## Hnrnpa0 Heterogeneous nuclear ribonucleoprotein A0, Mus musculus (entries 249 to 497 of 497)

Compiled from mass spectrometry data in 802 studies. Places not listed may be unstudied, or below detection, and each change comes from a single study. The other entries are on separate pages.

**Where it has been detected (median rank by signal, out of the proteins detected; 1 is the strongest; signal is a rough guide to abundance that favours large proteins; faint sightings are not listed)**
• small intestine epithelium  #1000 of 4200 (2 studies, 840 to 1200)
• hippocampus  #1000 of 4200 (41 studies, middle half 800 to 1400)
• type II pneumocytes  #640 of 1600 (1 study)
• medial prefrontal cortex  #780 of 2400 (1 study)
• intestinal dendritic cells  #390 of 580 (1 study)
• forebrain excitatory neurons  #1100 of 4700 (1 study)
• dentate gyrus  #1000 of 3800 (2 studies, 850 to 1200)
• nucleus accumbens  #720 of 1900 (3 studies, 630 to 1200)
• right atrium  #1300 of 5500 (1 study)
• hepatocellular carcinoma tumor  #570 of 1100 (1 study)
• RIL-175 cells  #750 of 1900 (1 study)
• monocytic MDSCs  #740 of 1900 (1 study)
• oocytes  #1000 of 3600 (4 studies, 150 to 2200)
• Renca cells  #520 of 920 (1 study)
• N9 microglia  #1400 of 6300 (1 study)
• kidney abscess (Mus musculus with Staphylococcus aureus)  #800 of 2100 (1 study)
• B16-F10 cells  #1500 of 7400 (1 study)
• submandibular gland  #1100 of 3900 (1 study)
• pancreas  #1500 of 7000 (3 studies, 1400 to 1500)
• bone marrow-derived macrophages  #1100 of 3600 (13 studies, middle half 760 to 1700)
• gastric epithelial cells  #1200 of 4400 (1 study)
• tendon  #1000 of 3000 (2 studies, 850 to 1200)
• peritoneal mast cells  #1300 of 4700 (1 study)
• cortex  #1100 of 3400 (4 studies, 790 to 3500)
• ileum (Mus musculus with Schistosoma mansoni)  #620 of 1100 (1 study)
• small mesenteric artery  #640 of 1100 (1 study)
• brown adipose tissue  #1400 of 4600 (9 studies, middle half 1100 to 1700)
• diaphragm  #1600 of 6100 (1 study)
• bone marrow-derived dendritic cells (Mus musculus with Murine coronavirus)  #1000 of 2600 (1 study)
• heart left ventricle  #1100 of 2900 (7 studies, 220 to 2800)
• leukemia stem cells  #1600 of 6100 (2 studies, 920 to 2300)
• thalamus  #2000 of 8800 (1 study)
• sciatic nerve  #1600 of 5500 (6 studies, 630 to 2500)
• subcutaneous white adipose tissue  #1700 of 6100 (3 studies, 790 to 1900)
• KP-1 cells  #1300 of 3600 (1 study)
• ventral tegmental area  #1200 of 3200 (1 study)
• hippocampal slice culture  #920 of 1800 (1 study)
• liver  #1600 of 4900 (82 studies, middle half 1200 to 1900)
• left ventricle  #1600 of 4900 (4 studies, 810 to 2700)
• 8-cell embryo  #1400 of 3900 (2 studies, 1100 to 1700)
• visceral adipose tissue  #1800 of 6300 (2 studies, 1600 to 2000)
• synovial fluid  #1000 of 2000 (1 study)
• middle cerebral artery  #750 of 1100 (1 study)
• heart  #1500 of 4000 (28 studies, middle half 1000 to 1700)
• muscle-tendon junction  #1400 of 3400 (1 study)
• skeletal muscle  #1400 of 3700 (10 studies, middle half 1100 to 1600)
• oocytes and preimplantation embryos  #1200 of 2600 (1 study)
• intestinal crypts  #1500 of 3800 (2 studies, 720 to 2200)
• dorsal root ganglion macrophages  #1000 of 1900 (1 study)
• colonic mucus  #950 of 1500 (1 study)
• GT1-7 cells  #1500 of 3700 (1 study)
• adipose tissue  #2000 of 6500 (1 study)
• morula  #1400 of 3300 (3 studies, 760 to 1500)
• kidney cortex  #1000 of 1700 (2 studies, 970 to 1100)
• kidney glomerulus  #2400 of 8800 (1 study)
• hepatocytes  #2200 of 7100 (2 studies, 1000 to 3400)
• reticulocytes  #1400 of 2700 (1 study)
• mini-oocytes  #2100 of 6000 (1 study)
• colon epithelium (Mus musculus with Citrobacter rodentium)  #2100 of 6300 (1 study)
• corpus callosum  #1900 of 5100 (2 studies)
• sperm  #1800 of 4200 (3 studies, 1500 to 3200)
• subcutaneous adipose tissue  #2200 of 6200 (2 studies, 1900 to 2500)
• soleus muscle  #2000 of 4900 (4 studies, 1200 to 2400)
• right ventricle  #2000 of 5000 (2 studies, 1300 to 2700)
• C2C12 myoblasts  #1200 of 1700 (1 study)
• muscle  #1700 of 3500 (1 study)
• left atrium  #2100 of 5300 (2 studies, 1300 to 3000)
• KPK cells  #1800 of 3700 (1 study)
• cardiomyocytes  #2300 of 5800 (2 studies, 1900 to 2700)
• bone marrow-derived macrophages (Mus musculus with Mycobacterium avium)  #1400 of 2100 (1 study)
• superior mesenteric artery  #1500 of 2400 (1 study)
• primary hepatocytes  #2200 of 4900 (2 studies, 1900 to 2500)
• 2-cell embryo  #1500 of 2200 (1 study)
• MPC3 cells  #1600 of 2500 (1 study)
• lens fiber cells  #1600 of 2400 (1 study)
• heart infarct border zone  #1800 of 2900 (1 study)
• pancreatic ductal adenocarcinoma xenograft (Homo sapiens with Mus musculus)  #1800 of 2800 (1 study)
• aorta  #2300 of 4400 (3 studies, 1200 to 3100)
• inhibitory forebrain neurons  #2200 of 3800 (1 study)
• full-grown oocytes  #2200 of 3400 (1 study)
• lung adenocarcinoma cells  #2900 of 5500 (1 study)
• colon (Mus musculus with Citrobacter rodentium)  #2900 of 4700 (1 study)
• gastrocnemius muscle  #2700 of 4100 (3 studies, 1300 to 2800)
• quadriceps muscle  #2900 of 4700 (2 studies, 2700 to 3200)
• hippocampal graft (Homo sapiens with Mus musculus)  #3800 of 7600 (1 study)

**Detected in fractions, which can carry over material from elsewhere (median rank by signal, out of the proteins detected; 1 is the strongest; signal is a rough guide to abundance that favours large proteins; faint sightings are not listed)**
• brain, nucleus  #13 of 3100 (1 study)
• pachytene/diplotene/diakinesis spermatocytes, chromatin  #11 of 2000 (1 study)
• brain, pericentric heterochromatin  #19 of 2800 (1 study)
• liver, nucleus  #19 of 2800 (1 study)
• pluripotent stem cells, chromatin  #46 of 5600 (1 study)
• leptotene/zygotene spermatocytes, chromatin  #32 of 1700 (1 study)
• bone marrow-derived dendritic cells, phagosomes  #47 of 2300 (1 study)
• C2C12 cells, nucleus  #80 of 5800 (1 study)
• liver, pericentric heterochromatin  #52 of 2100 (1 study)
• embryonic stem cells, nuclear extract  #88 of 3200 (2 studies, 76 to 99)
• embryonic fibroblasts, chromatin gradient fraction 3  #52 of 990 (1 study)
• retina outer nuclear layer, outer nuclear layer  #93 of 3200 (1 study)
• embryonic fibroblasts, chromatin gradient fraction 2  #88 of 1900 (1 study)
• embryonic fibroblasts, chromatin gradient fraction 5  #54 of 570 (1 study)
• brain microvessels, microvascular fragments  #220 of 9100 (1 study)
• embryonic stem cells, nucleus  #150 of 4200 (3 studies, 48 to 210)
• Neuro-2a cells, insoluble fraction  #74 of 800 (1 study)
• early differentiated embryonic stem cells, chromatin  #180 of 4200 (1 study)
• induced regulatory T cells, cell surface  #130 of 2400 (1 study)
• forebrain excitatory neurons, nucleus  #130 of 2100 (1 study)
• reprogrammed hepatocytes, culture medium  #120 of 1700 (1 study)
• mesothelial cells, membranes  #230 of 6000 (1 study)
• embryonic fibroblasts, chromatin gradient fraction 4  #130 of 1900 (1 study)
• iKras PDAC cells, RNA-bound proteins (OOPS interface)  #150 of 2200 (1 study)
• epiblast stem cells, chromatin  #220 of 4000 (1 study)
• cortical neuron soma, soma  #270 of 5800 (1 study)
• bone marrow, membranes  #340 of 8500 (1 study)
• embryonic stem cells, chromatin  #220 of 3400 (6 studies, 44 to 640)
• frontal cortex, synaptosomes  #250 of 3000 (1 study)
• kidney, nuclear extract  #420 of 7200 (1 study)
• bone marrow, cytoplasm  #460 of 7300 (1 study)
• lung, soluble fraction  #230 of 1900 (1 study)
• gonadal white adipocytes, culture medium  #500 of 6900 (1 study)
• lung, nuclear extract  #520 of 7400 (1 study)
• J774 macrophages, light membranes  #350 of 3100 (1 study)
• C2C12 cells, cytoplasm  #530 of 6900 (1 study)
• pancreatic cancer cells, culture medium  #350 of 2800 (1 study)
• liver, nuclear extract  #540 of 6500 (1 study)
• cerebral cortex, cytosol  #640 of 8200 (1 study)
• retina, membranes  #460 of 4200 (1 study)
• RAW264.7 cells, phagosomes  #380 of 2800 (1 study)
• brain, RNA-bound proteins (XRNAX)  #190 of 670 (1 study)
• embryonic stem cells, cytosol  #420 of 3300 (1 study)
• dental epithelium, nucleus  #330 of 2000 (1 study)
• bone marrow neutrophils, neutrophil extracellular traps  #530 of 4600 (1 study)
• lung, insoluble fraction  #350 of 2000 (1 study)
• small intestinal epithelial cells, membranes  #640 of 6400 (1 study)
• hippocampus, cytosol  #730 of 7800 (1 study)
• cortical cultures, culture medium (Mus musculus with Human alphaherpesvirus 1)  #500 of 2600 (1 study)
• cortical cultures, culture medium  #500 of 2500 (1 study)
• embryonic stem cells, acid-extracted histones  #340 of 1200 (1 study)
• B16-F10 cells, protein aggregates  #370 of 1400 (1 study)
• retina photoreceptor segments, photoreceptor segments  #560 of 3000 (1 study)
• bone marrow-derived macrophages, phagosomes  #510 of 2100 (1 study)
• embryonic stem cells, mitotic chromosomes  #620 of 3100 (1 study)
• bone marrow neutrophils, neutrophil extracellular traps (Mus musculus with SFTS virus)  #750 of 4200 (1 study)
• T-cell blasts, exosomes  #650 of 3100 (1 study)
• heart, decellularized extracellular matrix  #630 of 2600 (1 study)
• T-cell blasts, T-cell immunological synaptosomes  #750 of 3300 (1 study)
• cerebral cortex, synaptosomes  #1200 of 8100 (1 study)
• hepatic stellate cells, membranes  #830 of 3900 (1 study)
• liver, extracellular matrix  #740 of 2800 (1 study)
• inferior colliculus, synaptosome-enriched P2 fraction  #960 of 4700 (1 study)
• hippocampus, synaptosomes  #1300 of 8100 (1 study)
• mesothelial cells, cytosol  #920 of 4200 (1 study)
• pancreas, soluble fraction  #940 of 4000 (1 study)
• E0771 LM2 cells, plasma membrane  #890 of 3300 (1 study)
• brain, synaptoneurosomes  #1000 of 4300 (1 study)
• stem cells, chromatin  #1100 of 4300 (1 study)
• small intestinal epithelial cells, cytosol  #1100 of 4900 (1 study)
• heart left ventricle, soluble fraction  #1000 of 3800 (1 study)
• cerebral cortex, synaptoneurosomes  #2500 of 8600 (1 study)

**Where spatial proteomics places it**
• nucleus  liver, RAW264.7 cells
• nucleus, non-chromatin  E14TG2a cells

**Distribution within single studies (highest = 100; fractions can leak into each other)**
• spleen 100, cerebellum 80, telencephalon 46, lung 37, down to heart 28
• brain 100, kidney 65, liver 54
• thymus 100, spleen 82, lung 3
• blastocyst 100, morula 36, 8-cell embryo 29, 4-cell embryo 17, down to MII oocytes 10
• microglia 100, cultured microglia 20, BV-2 cells 14
• brain 100, kidney 68, liver 52
• bone marrow 100, spleen 73, large intestine 68, lung 57, down to skeletal muscle 14
• paw skin 100, dorsal root ganglion 94, dorsal spinal cord 54, sciatic nerve 37
• fractions of neural stem cells: nucleus 100, whole 23, cytosol 19
• cerebellum 100, olfactory bulb 70, tectum 43, frontal cortex 42, down to septum 34
• rod photoreceptors 100, cone photoreceptors 28, retina 6

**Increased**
• 8-cell embryo vs 4-cell embryo [mouse oocytes and preimplantation embryos]: 1.7x (n=3)
• blastocyst vs full-grown oocyte [blastocysts from C57BL/6J female x PWK/PhJ male mice, cultured in vitro from 8-cell embryos vs full-grown oocytes of C57BL/6J female mice]: 42x (n=2)
• Pex2 knockout vs control [cerebral cortex of 10-day-old mice]: 1.5x (n=5)
• neonatal vs normal-hearing adult [cochleae of male BALB/c mice vs cochleae of adult male BALB/c mice]: 1.8x (n=3)
• 96 h vs 0 h [mouse embryonic stem cell-derived gastruloids]: 1.7x (n=3)
• 120 h vs 0 h [mouse embryonic stem cell-derived gastruloids]: 1.9x (n=3)
• Barth syndrome model vs wild type, both given solvent [heart tissue of mice]: 4.7x (n=3)
• chronic restraint stress vs no stress, both on control diet [hippocampus of adult male C57BL/6 mice]: 2.1x (n=8)
• unilateral ureteral obstruction vs sham operation [kidney of adult mice]: 2.6x (n=5)
• SEKI melanoma xenograft cachexia vs tumour-free controls, females [liver of BALB/c nude mice]: 1.3x (n=2)
• SEKI melanoma xenograft cachexia vs tumour-free controls, males [liver of BALB/c nude mice]: 1.4x (n=2)
• MYC-driven hepatocellular carcinoma (MYC on) vs normal liver (MYC off) [liver of LAP-tTA/tetO-MYC mice]: 2.2x (n=9)
• IL-4 and IL-33 vs untreated [cultured primary mouse mast cells]: 1.6x (n=4)
• CpG vs mock [MutuDC dendritic cell line from mouse]: 1.5x (n=3)
• Erk1 R84S vs wild-type Erk1, day 3 [NIH3T3 mouse fibroblast stable clones expressing human Erk1]: 1.7x (n=3)
• cerulein-induced acute pancreatitis vs sham [pancreas of mice]: 1.7x (n=6)
• 24 h 2D culture of primary hepatocytes vs whole liver [primary hepatocytes isolated from liver of adult male C57BL/6NTac mice and 2D-cultured vs liver of adult male C57BL/6NTac mice]: 2.3x (n=8)
• Ube2h conditional knockout (Vav1-Cre) vs wild type [sorted blood reticulocytes of mice]: 1.6x (n=3)
• Maea conditional knockout (Vav1-Cre) vs wild type [sorted blood reticulocytes of mice]: 1.4x (n=2)
• Pkp2 conditional knockout vs control [right ventricle of mice]: 1.5x (n=5)
• chronic hypoxia vs standard chow diet (normoxia) [right ventricle of adult mice]: 1.8x (n=4)
• early diplotene vs late pachytene spermatocytes [sorted male germ cells from mouse testis]: 1.6x (n=3)
• smooth muscle-specific LRP1 knockout vs wild type [superior mesenteric artery of 14-week-old mice]: 2.8x (n=4)

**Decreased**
• activated vs naive [primary B cells from mouse lymph nodes]: 1.6x (n=3)
• anti-IgM + IL-4 (40 h) vs naive [B cells purified from lymph nodes of adult C57BL/6 mice]: 1.6x (n=3)
• 4 weeks vs 1 week of age [brain of C57BL/6J mice]: 1.7x (n=9)
• wild-type C. rodentium-attached cells (6 dpi) vs uninfected [EpCAM+ colonic epithelial cells sorted from distal colon of C57BL/6 mice]: 1.4x (n=3)
• CRM12 C. rodentium-attached cells (6 dpi) vs uninfected [EpCAM+ colonic epithelial cells sorted from distal colon of C57BL/6 mice]: 1.5x (n=3)
• C. rodentium-attached vs non-attached cells, wild-type infection at 6 dpi [EpCAM+ colonic epithelial cells sorted from distal colon of C57BL/6 mice]: 1.5x (n=3)
• C. rodentium-attached vs non-attached cells, CRM12 infection at 6 dpi [EpCAM+ colonic epithelial cells sorted from distal colon of C57BL/6 mice]: 1.3x (n=3)
• day 4 neutrophils vs day 0 progenitors, control cells [neutrophils differentiated from mouse Hoxb8 cells for 4 days vs mouse Hoxb8 cell-derived progenitors, before differentiation]: 1.8x (n=3)
• Pam3CSK4 (100 ng/mL, 6 h) vs untreated [immortalized bone-marrow-derived macrophages from mice]: 1.5x (n=3)
• transfected Kdo2-lipid A (1 ng/mL, 24 h) vs untreated [immortalized bone-marrow-derived macrophages from mice]: 1.5x (n=3)
• Pam3CSK4 priming then transfected Kdo2-lipid A vs untreated [immortalized bone-marrow-derived macrophages from mice]: 1.7x (n=3)
• differentiated enterocyte-like state (Wnt inhibition with IWP-2) vs crypt-like state (Wnt stimulation with CHIR99021) [mini-gut organoids grown from mouse Lgr5+ intestinal stem cells in Matrigel]: 2.4x (n=3)
• differentiated (Wnt inhibition, IWP-2) vs crypt-like (Wnt stimulation, CHIR99021) [mini-gut organoids grown in Matrigel from mouse Lgr5+ intestinal stem cells]: 2.4x (n=3)
• 4 weeks vs 1 week of age [kidney of C57BL/6J mice]: 2.7x (n=10)
• postnatal day 1 vs embryonic day 15.5, wild type [whole lenses of postnatal day 1 C57BL/6J mice vs whole lenses of embryonic day 15.5 C57BL/6J mice]: 1.4x (n=3)
• 4 weeks vs 1 week of age [liver of C57BL/6J mice]: 2.1x (n=10)
• Western diet with sugar water vs low-fat control diet [liver of adult male B6129SF1/J mice]: 1.9x (n=10)
• postnatal day 15 vs day 10 [oocytes isolated from mouse ovaries]: 5.8x (n=6)
• postnatal day 21 vs day 15 [oocytes isolated from mouse ovaries]: 3.8x (n=6)
• ERK inhibitor (24 h) vs DMSO [primary myoblasts isolated from mouse gastrocnemius muscle and expanded in culture]: 1.7x (n=3)
• IFN-γ activation vs resting [phagosomes isolated from RAW264.7 mouse macrophages]: 1.9x (n=3)
• old vs young [back skin of mice]: 1.5x (n=4)
• high-fat diet in low responders vs control diet [subcutaneous white adipose tissue of adult male C57BL/6 mice]: 1.8x (n=5)
• cold (5 °C) vs thermoneutral (30 °C), 3 weeks [subcutaneous white adipose tissue of male C57BL/6J mice]: 1.7x (n=5)
• high-fat diet in low responders vs control diet [visceral white adipose tissue of adult male C57BL/6 mice]: 1.8x (n=6)

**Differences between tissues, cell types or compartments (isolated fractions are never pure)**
• isolated brain endothelial cells vs full brain tissue [Mus musculus]: 1.8x higher (n=4)
• FnBPA5-positive vs FnBPA5-negative regions [Salmonella-infected cecal mucosa of adult C57BL/6 mice, laser-capture microdissected, day 3 after infection]: quantified only in FnBPA5 negative (n=4)
• cerebellum vs hippocampus, males [Mus musculus synaptic membranes]: 4.9x higher (n=4)
• cerebellum vs frontal cortex [Mus musculus]: 2.4x higher (n=8)
• dentate gyrus granule cells vs CA pyramidal cells [Mus musculus]: 2x higher (n=2)
• dorsal spinal cord vs dorsal root ganglia [Mus musculus]: 1.7x lower (n=6)
• nuclear extract vs cytosolic fraction [fractions of E14 mouse embryonic stem cells]: 3.7x higher (n=2)
• kidney vs brain [Mus musculus]: 1.6x lower (n=2)
• kidney vs brain [Mus musculus]: 1.5x lower (n=2)
• liver vs brain [Mus musculus]: 1.8x lower (n=2)
• liver vs brain [Mus musculus]: 1.9x lower (n=2)
• lung vs liver, ZT10 [Mus musculus nuclear extract]: 2.1x higher (n=3)
• nucleus vs whole cell input [mouse neural stem cells]: 4.4x higher (n=4)
• nucleus vs cytosol [mouse neural stem cells]: 5.1x higher (n=4)
• sorted mast cells vs total peritoneal exudate cells [Mus musculus]: 3.2x lower (n=6)
• outer nuclear layer vs photoreceptor segments, in control mice [Mus musculus]: 7x higher (n=6)
• TIS vs parental cell lysate [Mus musculus T-cell blasts]: 11x lower (n=3)
• exosomes vs parental cell lysate [Mus musculus T-cell blasts]: 6.1x lower (n=3)
• telencephalon vs cerebellum [Mus musculus]: 1.7x lower (n=4)

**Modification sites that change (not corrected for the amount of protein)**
• S282 phosphorylation (Q9CX86): pilocarpine-induced status epilepticus vs mock treatment, both 4 h after, diazepam given to both [hippocampus of adult male C57BL/6N mice]: 1.6x higher (n=4)
• S282 phosphorylation (Q9CX86): 32 °C vs 37 °C, both in 350 mOsm/l medium [quiescent primary lung fibroblasts from mice, grown to confluence in culture]: 2.3x lower (n=2)
• S68 phosphorylation (Q9CX86): 450 mOsm/l medium vs 350 mOsm/l control, both at 37 °C [quiescent primary lung fibroblasts from mice, grown to confluence in culture]: 1.3x lower (n=2)
• S84 phosphorylation (Q9CX86): Dp1Tyb (three Dyrk1a copies) vs Dp1Tyb with Dyrk1a reduced to two copies [embryonic hearts of E13.5 mice]: 1.5x higher (n=5)
• S84 phosphorylation (Q9CX86): pilocarpine-induced status epilepticus vs mock treatment, both 4 h after, diazepam given to both [hippocampus of adult male C57BL/6N mice]: 1.9x higher (n=4)
• S84 phosphorylation (Q9CX86): 450 mOsm/l medium vs 350 mOsm/l control, both at 37 °C [quiescent primary lung fibroblasts from mice, grown to confluence in culture]: 1.4x lower (n=2)
• S84 phosphorylation (Q9CX86): 32 °C vs 37 °C, both in 350 mOsm/l medium [quiescent primary lung fibroblasts from mice, grown to confluence in culture]: 3x lower (n=2)
• S88 phosphorylation (Q9CX86): JAK2 V617F vs wild-type JAK2, both untreated [mouse Ba/F3 pro-B cells expressing JAK2]: 2.9x higher (n=4)
• S88 phosphorylation (Q9CX86): high KCl (56 mM, 5 min) vs low KCl (5.6 mM, 5 min) [cultured hippocampal neurons from mouse embryos (DIV21)]: 3.8x higher (n=4)
• S88 phosphorylation (Q9CX86): pilocarpine-induced status epilepticus vs mock treatment, both 4 h after, diazepam given to both [hippocampus of adult male C57BL/6N mice]: 1.8x lower (n=4)
• S88 phosphorylation (Q9CX86): 450 mOsm/l medium vs 350 mOsm/l control, both at 37 °C [quiescent primary lung fibroblasts from mice, grown to confluence in culture]: 1.6x lower (n=2)
• S88 phosphorylation (Q9CX86): 32 °C vs 37 °C, both in 350 mOsm/l medium [quiescent primary lung fibroblasts from mice, grown to confluence in culture]: 2.1x lower (n=2)